== NCU00915, aspartate--tRNA ligase in Neurospora crassa [Q7SFD2] ==

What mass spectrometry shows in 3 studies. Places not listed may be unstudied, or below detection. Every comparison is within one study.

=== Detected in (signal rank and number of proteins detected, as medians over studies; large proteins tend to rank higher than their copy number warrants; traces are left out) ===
* mycelium	rank 170 of 3600 (1 study)
* cultured cells	rank 170 of 3200 (2 studies, 160 to 180)
* conidia	rank 200 of 3600 (1 study)